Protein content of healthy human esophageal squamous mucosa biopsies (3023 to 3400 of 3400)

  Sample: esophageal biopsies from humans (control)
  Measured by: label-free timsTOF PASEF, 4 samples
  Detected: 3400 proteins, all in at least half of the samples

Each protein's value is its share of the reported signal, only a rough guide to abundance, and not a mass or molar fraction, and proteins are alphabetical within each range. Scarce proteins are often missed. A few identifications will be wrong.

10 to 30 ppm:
  ABAT (4-aminobutyrate aminotransferase, mitochondrial)
  ABCF2 (ATP-binding cassette sub-family F member 2)
  ABR (Active breakpoint cluster region-related protein)
  ACTR1B (Beta-centractin)
  ACYP1 (Acylphosphatase-1)
  ADAM17 (Disintegrin and metalloproteinase domain-containing protein 17)
  ADSL (Adenylosuccinate lyase)
  AEBP1 (Adipocyte enhancer-binding protein 1)
  AFTPH (Aftiphilin)
  AGK (Acylglycerol kinase, mitochondrial)
  AHCYL2 (Adenosylhomocysteinase 3)
  AIF1 (Allograft inflammatory factor 1)
  AIMP2 (Aminoacyl tRNA synthase complex-interacting multifunctional protein 2)
  AKAP1 (A-kinase anchor protein 1, mitochondrial)
  ALDH1A3 (Retinaldehyde dehydrogenase 3)
  ALDH1L1 (Cytosolic 10-formyltetrahydrofolate dehydrogenase)
  ALG1 (Chitobiosyldiphosphodolichol beta-mannosyltransferase)
  ALG2 (Alpha-1,3/1,6-mannosyltransferase ALG2)
  AP1G2 (AP-1 complex subunit gamma-like 2)
  AP1M1 (AP-1 complex subunit mu-1)
  ARHGAP27 (Rho GTPase-activating protein 27)
  ARHGEF1 (Rho guanine nucleotide exchange factor 1)
  ARHGEF11 (Rho guanine nucleotide exchange factor 11)
  ARHGEF37 (Rho guanine nucleotide exchange factor 37)
  ARL3 (ADP-ribosylation factor-like protein 3)
  ARMC1 (Armadillo repeat-containing protein 1)
  ARMC10 (Armadillo repeat-containing protein 10)
  ASAP3 (Arf-GAP with SH3 domain, ANK repeat and PH domain-containing protein 3)
  ATL2 (Atlastin-2)
  ATP2C1 (Calcium-transporting ATPase type 2C member 1)
  ATP6V1C1 (V-type proton ATPase subunit C 1)
  ATXN2 (Ataxin-2)
  AUP1 (Lipid droplet-regulating VLDL assembly factor AUP1)
  B4GALT4 (Beta-1,4-galactosyltransferase 4)
  BAG1 (BAG family molecular chaperone regulator 1)
  BAK1 (Bcl-2 homologous antagonist/killer)
  BCCIP (BRCA2 and CDKN1A-interacting protein)
  BCL7C (B-cell CLL/lymphoma 7 protein family member C)
  BLOC1S1 (Biogenesis of lysosome-related organelles complex 1 subunit 1)
  BORCS7 (BLOC-1-related complex subunit 7)
  BRD4 (Bromodomain-containing protein 4)
  BRK1 (Protein BRICK1)
  C2CD5 (C2 domain-containing protein 5)
  C2orf72 (Uncharacterized protein C2orf72)
  CACNA2D1 (Voltage-dependent calcium channel subunit alpha-2/delta-1)
  CAPN5 (Calpain-5)
  CASP7 (Caspase-7)
  CBLIF (Cobalamin binding intrinsic factor)
  CCDC88C (Protein Daple)
  CCDC9 (Coiled-coil domain-containing protein 9)
  CDC42BPA (Serine/threonine-protein kinase MRCK alpha)
  CDC42EP4 (Cdc42 effector protein 4)
  CEACAM7 (Cell adhesion molecule CEACAM7)
  CERT1 (Ceramide transfer protein)
  CFD (Complement factor D)
  CFI (Complement factor I)
  CHD7 (Chromodomain-helicase-DNA-binding protein 7)
  CHERP (Calcium homeostasis endoplasmic reticulum protein)
  CLSTN1 (Calsyntenin-1)
  CNPY3 (Protein canopy homolog 3)
  COG6 (Conserved oligomeric Golgi complex subunit 6)
  CPN2 (Carboxypeptidase N subunit 2)
  CPOX (Oxygen-dependent coproporphyrinogen-III oxidase, mitochondrial)
  CRNKL1 (Crooked neck-like protein 1)
  CSTF3 (Cleavage stimulation factor subunit 3)
  CTBS (Di-N-acetylchitobiase)
  CTSZ (Cathepsin Z)
  CUL4A (Cullin-4A)
  CUL4B (Cullin-4B)
  CUL5 (Cullin-5)
  CYGB (Cytoglobin)
  CYP51A1 (Lanosterol 14-alpha demethylase)
  CYTH2 (Cytohesin-2)
  DAG1 (Dystroglycan 1)
  DAP3 (Small ribosomal subunit protein mS29)
  DCP1A (mRNA-decapping enzyme 1A)
  DCPS (m7GpppX diphosphatase)
  DCTPP1 (dCTP pyrophosphatase 1)
  DDR1 (Epithelial discoidin domain-containing receptor 1)
  DENND4C (DENN domain-containing protein 4C)
  DERL1 (Derlin-1)
  DMAP1 (DNA methyltransferase 1-associated protein 1)
  DNAJB4 (DnaJ homolog subfamily B member 4)
  DNAJC11 (DnaJ homolog subfamily C member 11)
  DNAJC2 (DnaJ homolog subfamily C member 2)
  DNTTIP2 (Deoxynucleotidyltransferase terminal-interacting protein 2)
  DOCK9 (Dedicator of cytokinesis protein 9)
  DRG2 (Developmentally-regulated GTP-binding protein 2)
  EEFSEC (Selenocysteine-specific elongation factor)
  EHBP1 (EH domain-binding protein 1)
  EIF2D (Eukaryotic translation initiation factor 2D)
  ELMO3 (Engulfment and cell motility protein 3)
  EMC3 (ER membrane protein complex subunit 3)
  EMC4 (ER membrane protein complex subunit 4)
  ENTPD1 (Ectonucleoside triphosphate diphosphohydrolase 1)
  EPS8 (Epidermal growth factor receptor kinase substrate 8)
  ERBIN (Erbin)
  ERGIC1 (Endoplasmic reticulum-Golgi intermediate compartment protein 1)
  EVL (Ena/VASP-like protein)
  EXOC1 (Exocyst complex component 1)
  FABP3 (Fatty acid-binding protein, heart)
  FABP4 (Fatty acid-binding protein, adipocyte)
  FAM98A (Protein FAM98A)
  FAS (Tumor necrosis factor receptor superfamily member 6)
  FAT1 (Protocadherin Fat 1)
  FCHO2 (F-BAR domain only protein 2)
  FERMT1 (Fermitin family homolog 1)
  FILIP1L (Filamin A-interacting protein 1-like)
  FMOD (Fibromodulin)
  FN3KRP (Ketosamine-3-kinase)
  FRMD8 (FERM domain-containing protein 8)
  FXN (Frataxin, mitochondrial)
  GABARAPL2 (Gamma-aminobutyric acid receptor-associated protein-like 2)
  GALNT1 (Polypeptide N-acetylgalactosaminyltransferase 1)
  GALNT12 (Polypeptide N-acetylgalactosaminyltransferase 12)
  GALT (Galactose-1-phosphate uridylyltransferase)
  GCC1 (GRIP and coiled-coil domain-containing protein 1)
  GGCX (Vitamin K-dependent gamma-carboxylase)
  GIMAP4 (GTPase IMAP family member 4)
  GIPC2 (PDZ domain-containing protein GIPC2)
  GLYR1 (Cytokine-like nuclear factor N-PAC)
  GNPDA1 (Glucosamine-6-phosphate deaminase 1)
  GPKOW (G-patch domain and KOW motifs-containing protein)
  GPLD1 (Phosphatidylinositol-glycan-specific phospholipase D)
  GPX4 (Phospholipid hydroperoxide glutathione peroxidase GPX4)
  GRAMD4 (GRAM domain-containing protein 4)
  GRSF1 (G-rich sequence factor 1)
  GSK3B (Glycogen synthase kinase-3 beta)
  GSTT1 (Glutathione S-transferase theta-1)
  HAAO (3-hydroxyanthranilate 3,4-dioxygenase)
  HDDC2 (5'-deoxynucleotidase HDDC2)
  HECTD3 (E3 ubiquitin-protein ligase HECTD3)
  HKDC1 (Hexokinase HKDC1)
  HLA-C (HLA class I histocompatibility antigen, C alpha chain)
  HLA-DPB1 (HLA class II histocompatibility antigen, DP beta 1 chain)
  HSD17B11 (Estradiol 17-beta-dehydrogenase 11)
  IGHV3-49 (Immunoglobulin heavy variable 3-49)
  IGKV2D-24 (Probable non-functional immunoglobulin kappa variable 2D-24)
  IGKV3-20 (Immunoglobulin kappa variable 3-20)
  IGSF3 (Immunoglobulin superfamily member 3)
  IL16 (Pro-interleukin-16)
  ISCA2 (Iron-sulfur cluster assembly 2 homolog, mitochondrial)
  ISY1 (Pre-mRNA-splicing factor ISY1 homolog)
  ITIH3 (Inter-alpha-trypsin inhibitor heavy chain H3)
  JAK1 (Tyrosine-protein kinase JAK1)
  KAT8 (Histone acetyltransferase KAT8)
  KCTD14 (BTB/POZ domain-containing protein KCTD14)
  KDM1A (Lysine-specific histone demethylase 1A)
  KIF1C (Kinesin-like protein KIF1C)
  KIF21A (Kinesin-like protein KIF21A)
  KMT2A (Histone-lysine N-methyltransferase 2A)
  KPNA1 (Importin subunit alpha-5)
  LARP4 (La-related protein 4)
  LDHD (Probable D-lactate dehydrogenase, mitochondrial)
  LPCAT4 (Lysophospholipid acyltransferase LPCAT4)
  LRATD2 (Protein LRATD2)
  LRCH4 (Leucine-rich repeat and calponin homology domain-containing protein 4)
  LRP10 (Low-density lipoprotein receptor-related protein 10)
  LTBP4 (Latent-transforming growth factor beta-binding protein 4)
  LXN (Latexin)
  MAGOHB (Protein mago nashi homolog 2)
  MAIP1 (m-AAA protease-interacting protein 1, mitochondrial)
  MAK16 (Protein MAK16 homolog)
  MANF (Mesencephalic astrocyte-derived neurotrophic factor)
  MAP2K3 (Dual specificity mitogen-activated protein kinase kinase 3)
  MAPK14 (Mitogen-activated protein kinase 14)
  MCM5 (DNA replication licensing factor MCM5)
  MIPEP (Mitochondrial intermediate peptidase)
  MMP2 (72 kDa type IV collagenase)
  MOCS3 (Adenylyltransferase and sulfurtransferase MOCS3)
  MPHOSPH10 (U3 small nucleolar ribonucleoprotein protein MPP10)
  MPZL2 (Myelin protein zero-like protein 2)
  MRPL13 (Large ribosomal subunit protein uL13m)
  MRPL14 (Large ribosomal subunit protein uL14m)
  MRPL17 (Large ribosomal subunit protein bL17m)
  MRPL18 (Large ribosomal subunit protein uL18m)
  MRPL3 (Large ribosomal subunit protein uL3m)
  MRPL54 (Large ribosomal subunit protein mL54)
  MRPL55 (Large ribosomal subunit protein mL55)
  MRPL9 (Large ribosomal subunit protein bL9m)
  MRPS26 (Small ribosomal subunit protein mS26)
  MRPS5 (Small ribosomal subunit protein uS5m)
  MRTO4 (mRNA turnover protein 4 homolog)
  MTMR14 (Phosphatidylinositol-3,5-bisphosphate 3-phosphatase MTMR14)
  MTOR (Serine/threonine-protein kinase mTOR)
  MTRES1 (Mitochondrial transcription rescue factor 1)
  MTX2 (Metaxin-2)
  MUC4 (Mucin-4)
  MVK (Mevalonate kinase)
  MYD88 (Myeloid differentiation primary response protein MyD88)
  MYO9B (Unconventional myosin-IXb)
  N4BP3 (NEDD4-binding protein 3)
  NAGLU (Alpha-N-acetylglucosaminidase)
  NCBP2 (Nuclear cap-binding protein subunit 2)
  NCOA5 (Nuclear receptor coactivator 5)
  NDUFC2 (NADH dehydrogenase [ubiquinone] 1 subunit C2)
  NECTIN2 (Nectin-2)
  NFIX (Nuclear factor 1 X-type)
  NHS (Actin remodeling regulator NHS)
  NIFK (MKI67 FHA domain-interacting nucleolar phosphoprotein)
  NMD3 (60S ribosomal export protein NMD3)
  NOC2L (Nucleolar complex protein 2 homolog)
  NOP10 (H/ACA ribonucleoprotein complex subunit 3)
  NOP53 (Ribosome biogenesis protein NOP53)
  NOSIP (Nitric oxide synthase-interacting protein)
  NQO2 (Ribosyldihydronicotinamide dehydrogenase [quinone])
  NR3C1 (Glucocorticoid receptor)
  NUB1 (NEDD8 ultimate buster 1)
  NUDT16 (U8 snoRNA-decapping enzyme)
  NUP54 (Nucleoporin p54)
  NUP88 (Nuclear pore complex protein Nup88)
  OCIAD2 (OCIA domain-containing protein 2)
  OGFR (Opioid growth factor receptor)
  OS9 (Protein OS-9)
  OSBPL2 (Oxysterol-binding protein-related protein 2)
  OSGEP (tRNA N6-adenosine threonylcarbamoyltransferase)
  PAK4 (Serine/threonine-protein kinase PAK 4)
  PCM1 (Pericentriolar material 1 protein)
  PCYT1A (Choline-phosphate cytidylyltransferase A)
  PDIA5 (Protein disulfide-isomerase A5)
  PDXP (Chronophin)
  PHACTR4 (Phosphatase and actin regulator 4)
  PHYHD1 (Phytanoyl-CoA dioxygenase domain-containing protein 1)
  PI3 (Elafin)
  PLEKHO2 (Pleckstrin homology domain-containing family O member 2)
  PLGRKT (Plasminogen receptor (KT))
  PNKP (Bifunctional polynucleotide phosphatase/kinase)
  POGZ (Pogo transposable element with ZNF domain)
  POLR2B (DNA-directed RNA polymerase II subunit RPB2)
  PON2 (Serum paraoxonase/arylesterase 2)
  POU2F1 (POU domain, class 2, transcription factor 1)
  PPFIA1 (Liprin-alpha-1)
  PPFIA3 (Liprin-alpha-3)
  PPIL4 (Peptidyl-prolyl cis-trans isomerase-like 4)
  PPM1B (Protein phosphatase 1B)
  PPP1R18 (Phostensin)
  PPP6R3 (Serine/threonine-protein phosphatase 6 regulatory subunit 3)
  PRCC (Proline-rich protein PRCC)
  PRKRA (Interferon-inducible double-stranded RNA-dependent protein kinase activator A)
  PRMT5 (Protein arginine N-methyltransferase 5)
  PRODH (Proline dehydrogenase 1, mitochondrial)
  PSME3IP1 (PSME3-interacting protein)
  PSPH (Phosphoserine phosphatase)
  PTGES3 (Prostaglandin E synthase 3)
  PTK6 (Protein-tyrosine kinase 6)
  PTPRK (Receptor-type tyrosine-protein phosphatase kappa)
  PTRH2 (Peptidyl-tRNA hydrolase 2, mitochondrial)
  PYCR2 (Pyrroline-5-carboxylate reductase 2)
  QNG1 (Queuosine 5'-phosphate N-glycosylase/hydrolase)
  RAB22A (Ras-related protein Rab-22A)
  RAB23 (Ras-related protein Rab-23)
  RAB3GAP2 (Rab3 GTPase-activating protein non-catalytic subunit)
  RAB4B (Ras-related protein Rab-4B)
  RABGGTA (Geranylgeranyl transferase type-2 subunit alpha)
  RABL3 (Rab-like protein 3)
  RAE1 (mRNA export factor RAE1)
  RAP1GAP2 (Rap1 GTPase-activating protein 2)
  RAPH1 (Ras-associated and pleckstrin homology domains-containing protein 1)
  RBM27 (RNA-binding protein 27)
  RBM34 (RNA-binding protein 34)
  RECQL (ATP-dependent DNA helicase Q1)
  REEP4 (Receptor expression-enhancing protein 4)
  RER1 (Protein RER1)
  RFC4 (Replication factor C subunit 4)
  RNASET2 (Ribonuclease T2)
  RRM1 (Ribonucleoside-diphosphate reductase large subunit)
  RRP15 (RRP15-like protein)
  RRP1B (Ribosomal RNA processing protein 1 homolog B)
  RTF1 (RNA polymerase-associated protein RTF1 homolog)
  RTKN (Rhotekin)
  SBNO1 (Protein strawberry notch homolog 1)
  SCO1 (Protein SCO1 homolog, mitochondrial)
  SCRN1 (Secernin-1)
  SCRN2 (Secernin-2)
  SDF4 (45 kDa calcium-binding protein)
  SEPTIN6 (Septin-6)
  SERPINA5 (Plasma serine protease inhibitor)
  SH2D4A (SH2 domain-containing protein 4A)
  SH3PXD2A (SH3 and PX domain-containing protein 2A)
  SHC1 (SHC-transforming protein 1)
  SI (Sucrase-isomaltase, intestinal)
  SIN3A (Paired amphipathic helix protein Sin3a)
  SIPA1L3 (Signal-induced proliferation-associated 1-like protein 3)
  SIRT3 (NAD-dependent protein deacetylase sirtuin-3, mitochondrial)
  SKIC8 (Superkiller complex protein 8)
  SLC25A20 (Mitochondrial carnitine/acylcarnitine carrier protein)
  SNCG (Gamma-synuclein)
  SNRNP40 (U5 small nuclear ribonucleoprotein 40 kDa protein)
  SNX18 (Sorting nexin-18)
  SP100 (Nuclear autoantigen Sp-100)
  SPAG7 (Sperm-associated antigen 7)
  SRA1 (Steroid receptor RNA activator 1)
  SREK1 (Splicing regulatory glutamine/lysine-rich protein 1)
  SRSF4 (Serine/arginine-rich splicing factor 4)
  STAM2 (Signal transducing adapter molecule 2)
  STING1 (Stimulator of interferon genes protein)
  SUSD2 (Sushi domain-containing protein 2)
  SYMPK (Symplekin)
  TARS2 (Threonine--tRNA ligase, mitochondrial)
  TAX1BP1 (Tax1-binding protein 1)
  TBC1D10A (TBC1 domain family member 10A)
  TBC1D22A (TBC1 domain family member 22A)
  TBC1D23 (TBC1 domain family member 23)
  TBCC (Tubulin-specific chaperone C)
  TBK1 (Serine/threonine-protein kinase TBK1)
  TERF2 (Telomeric repeat-binding factor 2)
  TEX264 (Testis-expressed protein 264)
  TIGAR (Fructose-2,6-bisphosphatase TIGAR)
  TIPRL (TIP41-like protein)
  TMED5 (Transmembrane emp24 domain-containing protein 5)
  TMEM33 (Transmembrane protein 33)
  TMX3 (Protein disulfide-isomerase TMX3)
  TP63 (Tumor protein 63)
  TRIM21 (E3 ubiquitin-protein ligase TRIM21)
  TRIM26 (Tripartite motif-containing protein 26)
  TRMT10C (tRNA methyltransferase 10 homolog C)
  TRPT1 (tRNA 2'-phosphotransferase 1)
  TSC22D4 (TSC22 domain family protein 4)
  TSPOAP1 (Peripheral-type benzodiazepine receptor-associated protein 1)
  UAP1 (UDP-N-acetylhexosamine pyrophosphorylase)
  UBE2A (Ubiquitin-conjugating enzyme E2 A)
  URI1 (Unconventional prefoldin RPB5 interactor 1)
  UTP18 (U3 small nucleolar RNA-associated protein 18 homolog)
  VAC14 (Protein VAC14 homolog)
  VASN (Vasorin)
  VNN1 (Pantetheinase)
  VPS11 (Vacuolar protein sorting-associated protein 11 homolog)
  VPS16 (Vacuolar protein sorting-associated protein 16 homolog)
  VPS37A (Vacuolar protein sorting-associated protein 37A)
  VPS53 (Vacuolar protein sorting-associated protein 53 homolog)
  VSIG2 (V-set and immunoglobulin domain-containing protein 2)
  VTI1A (Vesicle transport through interaction with t-SNAREs homolog 1A)
  WDR11 (WD repeat-containing protein 11)
  WDR18 (WD repeat-containing protein 18)
  WDR36 (WD repeat-containing protein 36)
  WDR37 (WD repeat-containing protein 37)
  WRNIP1 (ATPase WRNIP1)
  WTAP (Pre-mRNA-splicing regulator WTAP)
  YTHDF3 (YTH domain-containing family protein 3)
  ZC3H4 (Zinc finger CCCH domain-containing protein 4)
  ZNF292 (Zinc finger protein 292)

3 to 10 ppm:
  ADGRE5 (Adhesion G protein-coupled receptor E5)
  ALDH5A1 (Succinate-semialdehyde dehydrogenase, mitochondrial)
  APOO (MICOS complex subunit MIC26)
  ATP8B1 (Phospholipid-transporting ATPase IC)
  BCS1L (Mitochondrial chaperone BCS1)
  CAMLG (Guided entry of tail-anchored proteins factor CAMLG)
  CD207 (C-type lectin domain family 4 member K)
  CLPTM1L (Lipid scramblase CLPTM1L)
  DOP1B (Protein DOP1B)
  DTX3L (E3 ubiquitin-protein ligase DTX3L)
  DYNLT1 (Dynein light chain Tctex-type 1)
  EPB42 (Protein 4.2)
  FBP2 (Fructose-1,6-bisphosphatase isozyme 2)
  GPAT3 (Glycerol-3-phosphate acyltransferase 3)
  IMPDH1 (Inosine-5'-monophosphate dehydrogenase 1)
  ME3 (NADP-dependent malic enzyme, mitochondrial)
  MRPL21 (Large ribosomal subunit protein bL21m)
  MRPS15 (Small ribosomal subunit protein uS15m)
  N4BP1 (NEDD4-binding protein 1)
  NAXD (ATP-dependent (S)-NAD(P)H-hydrate dehydratase)
  NDUFAF3 (NADH dehydrogenase [ubiquinone] 1 alpha subcomplex assembly factor 3)
  NMRAL1 (NmrA-like family domain-containing protein 1)
  NUDCD3 (NudC domain-containing protein 3)
  OSBPL9 (Oxysterol-binding protein-related protein 9)
  PIGS (GPI-anchor transamidase component PIGS)
  POLDIP2 (Polymerase delta-interacting protein 2)
  QSOX2 (Sulfhydryl oxidase 2)
  RNMT (mRNA cap guanine-N(7) methyltransferase)
  SCLY (Selenocysteine lyase)
  SEC62 (Translocation protein SEC62)
  SFT2D3 (Vesicle transport protein SFT2C)
  STX3 (Syntaxin-3)
  SUGP1 (SURP and G-patch domain-containing protein 1)
  THYN1 (Thymocyte nuclear protein 1)
  TMUB1 (Transmembrane and ubiquitin-like domain-containing protein 1)
  TOR4A (Torsin-4A)
  ZBTB7A (Zinc finger and BTB domain-containing protein 7A)